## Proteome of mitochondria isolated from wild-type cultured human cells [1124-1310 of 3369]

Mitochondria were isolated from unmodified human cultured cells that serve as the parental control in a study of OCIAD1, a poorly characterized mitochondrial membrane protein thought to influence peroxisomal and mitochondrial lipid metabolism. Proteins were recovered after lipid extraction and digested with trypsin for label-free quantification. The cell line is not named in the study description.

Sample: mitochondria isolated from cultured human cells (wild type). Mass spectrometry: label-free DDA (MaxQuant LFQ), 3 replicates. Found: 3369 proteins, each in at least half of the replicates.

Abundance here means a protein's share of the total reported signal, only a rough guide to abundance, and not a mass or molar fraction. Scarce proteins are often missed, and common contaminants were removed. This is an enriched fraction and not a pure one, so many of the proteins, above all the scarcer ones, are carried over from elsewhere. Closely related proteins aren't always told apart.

| gene | accession | description | share (%) | found in | known location |
| --- | --- | --- | --- | --- | --- |
| KIF5B | P33176 | Kinesin-1 heavy chain | 0.013 | 3/3 | cytoplasm and cytoskeleton |
| SMIM20 | Q8N5G0 | Small integral membrane protein 20 | 0.013 | 3/3 | mitochondrion and secreted |
| CCDC127 | Q96BQ5 | Coiled-coil domain-containing protein 127 | 0.013 | 3/3 |  |
| LRRC57 | Q8N9N7 | Leucine-rich repeat-containing protein 57 | 0.013 | 3/3 | membrane |
| TIMM10B | Q9Y5J6 | Mitochondrial import inner membrane translocase subunit Tim10 B | 0.013 | 3/3 | mitochondrion |
| ENPP4 | Q9Y6X5 | Bis(5'-adenosyl)-triphosphatase ENPP4 | 0.013 | 3/3 | cell membrane |
| ENPP1 | P22413 | Ectonucleotide pyrophosphatase/phosphodiesterase family member 1 | 0.013 | 3/3 | cell membrane and basolateral cell membrane |
| NMT1 | P30419 | Glycylpeptide N-tetradecanoyltransferase 1 | 0.013 | 3/3 | cytoplasm and cytosol |
| GNA13 | Q14344 | Guanine nucleotide-binding protein subunit alpha-13 | 0.013 | 3/3 | cell membrane and melanosome |
| MIEF1 | L0R8F8 | Mitochondrial ribosome and complex I assembly factor AltMIEF1 | 0.013 | 3/3 | mitochondrion |
| PLBD2 | Q8NHP8 | Putative phospholipase B-like 2 | 0.013 | 3/3 | lysosome |
| ILF3 | Q12906 | Interleukin enhancer-binding factor 3 | 0.013 | 3/3 | nucleus and nucleolus |
| ARHGDIA | P52565 | Rho GDP-dissociation inhibitor 1 | 0.013 | 3/3 | cytoplasm |
| GRN | P28799 | Progranulin | 0.013 | 3/3 | secreted and lysosome |
| TMEM65 | Q6PI78 | Transmembrane protein 65 | 0.013 | 3/3 | cell membrane and mitochondrion |
| FIS1 | Q9Y3D6 | Mitochondrial fission 1 protein | 0.013 | 3/3 | mitochondrion and peroxisome |
| EXOC3 | O60645 | Exocyst complex component 3 | 0.013 | 3/3 | cytoplasm and perinuclear region |
| PTPN1 | P18031 | Tyrosine-protein phosphatase non-receptor type 1 | 0.013 | 3/3 | endoplasmic reticulum |
| ISCU | Q9H1K1 | Iron-sulfur cluster assembly enzyme ISCU | 0.013 | 3/3 | mitochondrion and cytoplasm |
| MYO19 | Q96H55 | Unconventional myosin-XIX | 0.013 | 3/3 | mitochondrion and cytoplasm |
| CORO1C | Q9ULV4 | Coronin-1C | 0.013 | 3/3 | cell membrane and cell projection |
| TIMMDC1 | Q9NPL8 | Complex I assembly factor TIMMDC1, mitochondrial | 0.012 | 3/3 | mitochondrion |
| EIF3B | P55884 | Eukaryotic translation initiation factor 3 subunit B | 0.012 | 3/3 | cytoplasm and stress granule |
| GIPC1 | O14908 | PDZ domain-containing protein GIPC1 | 0.012 | 3/3 | cytoplasm and membrane |
| TMCO1 | Q9UM00 | Calcium load-activated calcium channel | 0.012 | 3/3 | endoplasmic reticulum and Golgi |
| NDC1 | Q9BTX1 | Nucleoporin NDC1 | 0.012 | 3/3 | nucleus and nuclear pore complex |
| SEC61B | P60468 | Protein transport protein Sec61 subunit beta | 0.012 | 3/3 | endoplasmic reticulum |
| NPEPPS | P55786 | Puromycin-sensitive aminopeptidase | 0.012 | 3/3 | cytoplasm and cytosol |
| EMC8 | O43402 | ER membrane protein complex subunit 8 | 0.012 | 3/3 | endoplasmic reticulum |
| DHCR7 | Q9UBM7 | 7-dehydrocholesterol reductase | 0.012 | 3/3 | endoplasmic reticulum |
| VWA8 | A3KMH1 | von Willebrand factor A domain-containing protein 8 | 0.012 | 3/3 | mitochondrion and peroxisome |
| EHD4 | Q9H223 | EH domain-containing protein 4 | 0.012 | 3/3 | early endosome membrane and recycling endosome membrane |
| MDH1 | P40925 | Malate dehydrogenase, cytoplasmic | 0.012 | 3/3 | cytoplasm and cytosol |
| VPS45 | Q9NRW7 | Vacuolar protein sorting-associated protein 45 | 0.012 | 3/3 | Golgi and endosome membrane |
| RPS29 | P62273 | Small ribosomal subunit protein uS14 | 0.012 | 3/3 | cytoplasm and cytosol |
| HNRNPH1 | P31943 | Heterogeneous nuclear ribonucleoprotein H | 0.012 | 3/3 | nucleus and nucleoplasm |
| UQCRQ | O14949 | Cytochrome b-c1 complex subunit 8 | 0.012 | 3/3 | mitochondrion |
| FXR2 | P51116 | RNA-binding protein FXR2 | 0.012 | 3/3 | cytoplasm and cytoplasmic ribonucleoprotein granule |
| IPO5 | O00410 | Importin-5 | 0.012 | 3/3 | cytoplasm and nucleus |
| GALNT2 | Q10471 | Polypeptide N-acetylgalactosaminyltransferase 2 | 0.012 | 3/3 | Golgi and secreted |
| PDE12 | Q6L8Q7 | 2',5'-phosphodiesterase 12 | 0.012 | 3/3 | mitochondrion |
| VARS2 | Q5ST30 | Valine--tRNA ligase, mitochondrial | 0.012 | 3/3 | mitochondrion |
| EXOC1 | Q9NV70 | Exocyst complex component 1 | 0.012 | 3/3 | midbody and midbody ring |
| LLGL1 | Q15334 | Lethal(2) giant larvae protein homolog 1 | 0.012 | 3/3 | early endosome membrane and Golgi |
| BAIAP2L1 | Q9UHR4 | BAR/IMD domain-containing adapter protein 2-like 1 | 0.012 | 3/3 | cytoplasm and cytoskeleton |
| TMEM33 | P57088 | Transmembrane protein 33 | 0.012 | 3/3 | endoplasmic reticulum and melanosome |
| WDFY1 | Q8IWB7 | WD repeat and FYVE domain-containing protein 1 | 0.012 | 3/3 | early endosome |
| EEF1A2 | Q05639 | Elongation factor 1-alpha 2 | 0.012 | 3/3 | endoplasmic reticulum |
| MRPL30 | Q8TCC3 | Large ribosomal subunit protein uL30m | 0.012 | 3/3 | mitochondrion |
| PDPR | Q8NCN5 | Pyruvate dehydrogenase phosphatase regulatory subunit, mitochondrial | 0.012 | 3/3 | mitochondrion |
| CRELD2 | Q6UXH1 | Protein disulfide isomerase CRELD2 | 0.012 | 3/3 | endoplasmic reticulum |
| PGD | P52209 | 6-phosphogluconate dehydrogenase, decarboxylating | 0.012 | 3/3 | cytoplasm |
| UBA1 | P22314 | Ubiquitin-like modifier-activating enzyme 1 | 0.012 | 3/3 | cytoplasm and mitochondrion |
| EDIL3 | O43854 | EGF-like repeat and discoidin I-like domain-containing protein 3 | 0.012 | 3/3 | secreted |
| GART | P22102 | Trifunctional purine biosynthetic protein adenosine-3 | 0.012 | 3/3 |  |
| MARS2 | Q96GW9 | Methionine--tRNA ligase, mitochondrial | 0.012 | 3/3 | mitochondrion |
| CD276 | Q5ZPR3 | CD276 antigen | 0.012 | 3/3 | membrane |
| U2AF1 | Q01081 | Splicing factor U2AF 35 kDa subunit | 0.012 | 3/3 | nucleus |
| CYP51A1 | Q16850 | Lanosterol 14-alpha demethylase | 0.012 | 3/3 | endoplasmic reticulum and microsome membrane |
| GPC4 | O75487 | Glypican-4 | 0.012 | 3/3 | cell membrane and secreted |
| MACROD1 | Q9BQ69 | ADP-ribose glycohydrolase MACROD1 | 0.012 | 3/3 | nucleus |
| CLPTM1 | O96005 | Putative lipid scramblase CLPTM1 | 0.012 | 3/3 | membrane |
| SSR1 | P43307 | Translocon-associated protein subunit alpha | 0.012 | 3/3 | endoplasmic reticulum |
| SLC25A12 | O75746 | Electrogenic aspartate/glutamate antiporter SLC25A12, mitochondrial | 0.012 | 3/3 | mitochondrion |
| STK3 | Q13188 | Serine/threonine-protein kinase 3 | 0.012 | 2/3 | cytoplasm and nucleus |
| TOR1AIP2 | Q8NFQ8 | Torsin-1A-interacting protein 2 | 0.012 | 3/3 | endoplasmic reticulum and nucleus |
| PEX11B | O96011 | Peroxisomal membrane protein 11B | 0.012 | 3/3 | peroxisome |
| RAB39A | Q14964 | Ras-related protein Rab-39A | 0.012 | 3/3 | cell membrane and cytoplasmic vesicle |
| NDUFV3 | P56181 | NADH dehydrogenase [ubiquinone] flavoprotein 3, mitochondrial | 0.012 | 3/3 | mitochondrion |
| ABI1 | Q8IZP0 | Abl interactor 1 | 0.012 | 3/3 | cytoplasm and nucleus |
| EIF2S1 | P05198 | Eukaryotic translation initiation factor 2 subunit 1 | 0.012 | 3/3 | cytoplasm and stress granule |
| FOXRED1 | Q96CU9 | FAD-dependent oxidoreductase domain-containing protein 1 | 0.012 | 3/3 | mitochondrion |
| PTDSS2 | Q9BVG9 | Phosphatidylserine synthase 2 | 0.012 | 3/3 | endoplasmic reticulum |
| TMEM214 | Q6NUQ4 | Transmembrane protein 214 | 0.012 | 3/3 | endoplasmic reticulum |
| ACSL1 | P33121 | Long-chain-fatty-acid--CoA ligase 1 | 0.012 | 3/3 | mitochondrion and peroxisome |
| MTIF2 | P46199 | Translation initiation factor IF-2, mitochondrial | 0.012 | 3/3 | mitochondrion |
| C8orf82 | Q6P1X6 | UPF0598 protein C8orf82 | 0.012 | 3/3 |  |
| ACTR2 | P61160 | Actin-related protein 2 | 0.012 | 3/3 | cytoplasm and cytoskeleton |
| DDX39B | Q13838 | Spliceosome RNA helicase DDX39B | 0.012 | 3/3 | nucleus and cytoplasm |
| EEF1B2 | P24534 | Elongation factor 1-beta | 0.012 | 3/3 |  |
| DDX28 | Q9NUL7 | Probable ATP-dependent RNA helicase DDX28 | 0.012 | 3/3 | nucleus and mitochondrion |
| L2HGDH | Q9H9P8 | L-2-hydroxyglutarate dehydrogenase, mitochondrial | 0.012 | 3/3 | mitochondrion |
| DDX17 | Q92841 | Probable ATP-dependent RNA helicase DDX17 | 0.012 | 3/3 | nucleus and nucleolus |
| LAMC1 | P11047 | Laminin subunit gamma-1 | 0.012 | 3/3 | secreted and extracellular space |
| METTL15 | A6NJ78 | 12S rRNA N(4)-cytidine methyltransferase METTL15 | 0.012 | 3/3 | mitochondrion |
| YBEY | P58557 | Endoribonuclease YbeY | 0.012 | 3/3 | nucleus |
| ATP6V1H | Q9UI12 | V-type proton ATPase subunit H | 0.012 | 3/3 | cytoplasmic vesicle and clathrin-coated vesicle membrane |
| EXOC7 | Q9UPT5 | Exocyst complex component 7 | 0.012 | 3/3 | cytoplasm and cytosol |
| TFB2M | Q9H5Q4 | Dimethyladenosine transferase 2, mitochondrial | 0.012 | 3/3 | mitochondrion |
| ROCK1 | Q13464 | Rho-associated protein kinase 1 | 0.011 | 3/3 | cytoplasm and cytoskeleton |
| NSUN2 | Q08J23 | RNA cytosine C(5)-methyltransferase NSUN2 | 0.011 | 3/3 | nucleus and nucleolus |
| TJP1 | Q07157 | Tight junction protein 1 | 0.011 | 3/3 | cell membrane and cell junction |
| TAP1 | Q03518 | Antigen peptide transporter 1 | 0.011 | 3/3 | endoplasmic reticulum |
| SCARB1 | Q8WTV0 | Scavenger receptor class B member 1 | 0.011 | 3/3 | cell membrane and membrane |
| NIF3L1 | Q9GZT8 | NIF3-like protein 1 | 0.011 | 3/3 | cytoplasm and nucleus |
| SPTLC2 | O15270 | Serine palmitoyltransferase 2 | 0.011 | 3/3 | endoplasmic reticulum |
| VMP1 | Q96GC9 | Vacuole membrane protein 1 | 0.011 | 3/3 | endoplasmic reticulum and cell membrane |
| NME4 | O00746 | Nucleoside diphosphate kinase, mitochondrial | 0.011 | 3/3 | mitochondrion |
| TRAM1 | Q15629 | Translocating chain-associated membrane protein 1 | 0.011 | 3/3 | endoplasmic reticulum |
| CRTAP | O75718 | Cartilage-associated protein | 0.011 | 3/3 | secreted and extracellular space |
| CBR4 | Q8N4T8 | 3-oxoacyl-[acyl-carrier-protein] reductase | 0.011 | 3/3 | mitochondrion |
| ITGAV | P06756 | Integrin alpha-V | 0.011 | 3/3 | cell membrane and cell junction |
| MAP4K4 | O95819 | Mitogen-activated protein kinase kinase kinase kinase 4 | 0.011 | 3/3 | cytoplasm |
| APOOL | Q6UXV4 | MICOS complex subunit MIC27 | 0.011 | 3/3 | mitochondrion |
| LCLAT1 | Q6UWP7 | Lysocardiolipin acyltransferase 1 | 0.011 | 3/3 | endoplasmic reticulum |
| PKN2 | Q16513 | Serine/threonine-protein kinase N2 | 0.011 | 3/3 | cytoplasm and nucleus |
| ACTR1A | P61163 | Alpha-centractin | 0.011 | 3/3 | cytoplasm and cytoskeleton |
| P3H3 | Q8IVL6 | Prolyl 3-hydroxylase 3 | 0.011 | 3/3 | endoplasmic reticulum |
| USP5 | P45974 | Ubiquitin carboxyl-terminal hydrolase 5 | 0.011 | 3/3 | cytoplasm and stress granule |
| VPS35 | Q96QK1 | Vacuolar protein sorting-associated protein 35 | 0.011 | 3/3 | cytoplasm and membrane |
| TMX2 | Q9Y320 | Thioredoxin-related transmembrane protein 2 | 0.011 | 3/3 | endoplasmic reticulum and mitochondrion |
| COASY | Q13057 | Bifunctional coenzyme A synthase | 0.011 | 3/3 | cytoplasm and mitochondrion |
| MAIP1 | Q8WWC4 | m-AAA protease-interacting protein 1, mitochondrial | 0.011 | 3/3 | mitochondrion |
| PPP1CB | P62140 | Serine/threonine-protein phosphatase PP1-beta catalytic subunit | 0.011 | 3/3 | cytoplasm and nucleus |
| OSBPL8 | Q9BZF1 | Oxysterol-binding protein-related protein 8 | 0.011 | 3/3 | endoplasmic reticulum and nucleus |
| NDUFAF1 | Q9Y375 | Complex I intermediate-associated protein 30, mitochondrial | 0.011 | 3/3 | mitochondrion |
| RDH11 | Q8TC12 | Retinol dehydrogenase 11 | 0.011 | 3/3 | endoplasmic reticulum |
| ACAT2 | Q9BWD1 | Acetyl-CoA acetyltransferase, cytosolic | 0.011 | 3/3 | cytoplasm and cytosol |
| SPR | P35270 | Sepiapterin reductase | 0.011 | 3/3 | cytoplasm |
| FUS | P35637 | RNA-binding protein FUS | 0.011 | 3/3 | nucleus |
| RBMX | P38159 | RNA-binding motif protein, X chromosome | 0.011 | 3/3 | nucleus |
| SCPEP1 | Q9HB40 | Retinoid-inducible serine carboxypeptidase | 0.011 | 3/3 | secreted |
| CD81 | P60033 | CD81 antigen | 0.011 | 3/3 | cell membrane and basolateral cell membrane |
| GTF3C1 | Q12789 | General transcription factor 3C polypeptide 1 | 0.011 | 3/3 | nucleus |
| F11R | Q9Y624 | Junctional adhesion molecule A | 0.011 | 3/3 | cell junction and tight junction |
| LSS | P48449 | Lanosterol synthase | 0.011 | 3/3 | endoplasmic reticulum |
| GPT2 | Q8TD30 | Alanine aminotransferase 2 | 0.011 | 3/3 |  |
| RBBP7 | Q16576 | Histone-binding protein RBBP7 | 0.011 | 3/3 | nucleus |
| SMC4 | Q9NTJ3 | Structural maintenance of chromosomes protein 4 | 0.011 | 3/3 | nucleus and cytoplasm |
| RIDA | P52758 | 2-iminobutanoate/2-iminopropanoate deaminase | 0.011 | 3/3 | cytoplasm and nucleus |
| GOSR1 | O95249 | Golgi SNAP receptor complex member 1 | 0.011 | 3/3 | Golgi |
| EXOC2 | Q96KP1 | Exocyst complex component 2 | 0.011 | 3/3 | midbody and midbody ring |
| TFB1M | Q8WVM0 | Dimethyladenosine transferase 1, mitochondrial | 0.011 | 3/3 | mitochondrion |
| DMAC2 | Q9NW81 | Distal membrane-arm assembly complex protein 2 | 0.011 | 3/3 | mitochondrion |
| COX19 | Q49B96 | Cytochrome c oxidase assembly protein COX19 | 0.011 | 3/3 | cytoplasm and cytosol |
| EIF3F | O00303 | Eukaryotic translation initiation factor 3 subunit F | 0.011 | 3/3 | cytoplasm |
| USP33 | Q8TEY7 | Ubiquitin carboxyl-terminal hydrolase 33 | 0.011 | 3/3 | cytoplasm and perinuclear region |
| NLN | Q9BYT8 | Neurolysin, mitochondrial | 0.011 | 3/3 | mitochondrion and cytoplasm |
| GNAQ | P50148 | Guanine nucleotide-binding protein G(q) subunit alpha | 0.011 | 3/3 | cell membrane and Golgi |
| IGF2BP2 | Q9Y6M1 | Insulin-like growth factor 2 mRNA-binding protein 2 | 0.011 | 3/3 | nucleus and cytoplasm |
| SNX6 | Q9UNH7 | Sorting nexin-6 | 0.011 | 3/3 | early endosome and early endosome membrane |
| TIMM29 | Q9BSF4 | Mitochondrial import inner membrane translocase subunit Tim29 | 0.011 | 3/3 | mitochondrion |
| TMEM160 | Q9NX00 | Transmembrane protein 160 | 0.011 | 3/3 | mitochondrion |
| HINT3 | Q9NQE9 | Adenosine 5'-monophosphoramidase HINT3 | 0.011 | 3/3 | cytoplasm and nucleus |
| FARS2 | O95363 | Phenylalanine--tRNA ligase, mitochondrial | 0.011 | 3/3 | mitochondrion |
| EIF3D | O15371 | Eukaryotic translation initiation factor 3 subunit D | 0.011 | 3/3 | cytoplasm |
| OS9 | Q13438 | Protein OS-9 | 0.011 | 3/3 | endoplasmic reticulum |
| CAPZA2 | P47755 | F-actin-capping protein subunit alpha-2 | 0.011 | 3/3 |  |
| H1-10 | Q92522 | Histone H1.10 | 0.011 | 3/3 | nucleus and chromosome |
| HNRNPR | O43390 | Heterogeneous nuclear ribonucleoprotein R | 0.011 | 3/3 | nucleus and microsome |
| ABCC4 | O15439 | ATP-binding cassette sub-family C member 4 | 0.011 | 3/3 | basolateral cell membrane and apical cell membrane |
| ACSF2 | Q96CM8 | Medium-chain acyl-CoA ligase ACSF2, mitochondrial | 0.011 | 3/3 | mitochondrion |
| RAB8A | P61006 | Ras-related protein Rab-8A | 0.011 | 3/3 | cell membrane and Golgi |
| TRIM28 | Q13263 | Transcription intermediary factor 1-beta | 0.011 | 3/3 | nucleus |
| MATR3 | P43243 | Matrin-3 | 0.011 | 3/3 | nucleus |
| OTUB1 | Q96FW1 | Ubiquitin thioesterase OTUB1 | 0.011 | 3/3 | cytoplasm |
| NUP205 | Q92621 | Nuclear pore complex protein Nup205 | 0.011 | 3/3 | nucleus and nuclear pore complex |
| SLC25A19 | Q9HC21 | Mitochondrial thiamine pyrophosphate carrier | 0.011 | 3/3 | mitochondrion |
| PET100 | P0DJ07 | Protein PET100 homolog, mitochondrial | 0.011 | 3/3 | membrane and mitochondrion |
| ERLIN1 | O75477 | Erlin-1 | 0.011 | 3/3 | endoplasmic reticulum |
| EMC3 | Q9P0I2 | ER membrane protein complex subunit 3 | 0.011 | 3/3 | endoplasmic reticulum |
| ERO1B | Q86YB8 | ERO1-like protein beta | 0.011 | 3/3 | endoplasmic reticulum |
| ECPAS | Q5VYK3 | Proteasome adapter and scaffold protein ECM29 | 0.011 | 3/3 | endoplasmic reticulum and endosome |
| AP2A2 | O94973 | AP-2 complex subunit alpha-2 | 0.011 | 3/3 | cell membrane and membrane |
| FARSA | Q9Y285 | Phenylalanine--tRNA ligase alpha subunit | 0.011 | 3/3 | cytoplasm |
| KYAT3 | Q6YP21 | Kynurenine--oxoglutarate transaminase 3 | 0.01 | 3/3 |  |
| COQ3 | Q9NZJ6 | Ubiquinone biosynthesis O-methyltransferase, mitochondrial | 0.01 | 3/3 | mitochondrion |
| SBF1 | O95248 | Myotubularin-related protein 5 | 0.01 | 3/3 | cytoplasm and perinuclear region |
| NCAM1 | P13591 | Neural cell adhesion molecule 1 | 0.01 | 3/3 | cell membrane and secreted |
| DDX5 | P17844 | Probable ATP-dependent RNA helicase DDX5 | 0.01 | 3/3 | nucleus and nucleolus |
| STT3B | Q8TCJ2 | Dolichyl-diphosphooligosaccharide--protein glycosyltransferase subunit STT3B | 0.01 | 3/3 | endoplasmic reticulum |
| NSUN4 | Q96CB9 | 5-cytosine rRNA methyltransferase NSUN4 | 0.01 | 3/3 | mitochondrion |
| EHHADH | Q08426 | Peroxisomal bifunctional enzyme | 0.01 | 3/3 | peroxisome |
| UACA | Q9BZF9 | Uveal autoantigen with coiled-coil domains and ankyrin repeats | 0.01 | 3/3 | nucleus and cytoplasm |
| ADD1 | P35611 | Alpha-adducin | 0.01 | 3/3 | cytoplasm and cytoskeleton |
| MICOS10 | Q5TGZ0 | MICOS complex subunit MIC10 | 0.01 | 3/3 | mitochondrion |
| PDK2 | Q15119 | [Pyruvate dehydrogenase (acetyl-transferring)] kinase isozyme 2, mitochondrial | 0.01 | 3/3 | mitochondrion |
| MTFR1L | Q9H019 | Mitochondrial fission regulator 1-like | 0.01 | 3/3 | mitochondrion |
| NOA1 | Q8NC60 | Nitric oxide-associated protein 1 | 0.01 | 3/3 | mitochondrion |
| GSTP1 | P09211 | Glutathione S-transferase P | 0.01 | 3/3 | cytoplasm and mitochondrion |
| MPC1 | Q9Y5U8 | Mitochondrial pyruvate carrier 1 | 0.01 | 3/3 | mitochondrion |
| PTGFRN | Q9P2B2 | Prostaglandin F2 receptor negative regulator | 0.01 | 3/3 | endoplasmic reticulum and Golgi |
| SLC7A5 | Q01650 | Large neutral amino acids transporter small subunit 1 | 0.01 | 3/3 | apical cell membrane and cell membrane |
| MPP7 | Q5T2T1 | MAGUK p55 subfamily member 7 | 0.01 | 3/3 | membrane and lateral cell membrane |
| SMC1A | Q14683 | Structural maintenance of chromosomes protein 1A | 0.01 | 3/3 | nucleus and chromosome |
| KIF23 | Q02241 | Kinesin-like protein KIF23 | 0.01 | 3/3 | nucleus and cytoplasm |
| QARS1 | P47897 | Glutamine--tRNA ligase | 0.01 | 3/3 | cytoplasm and cytosol |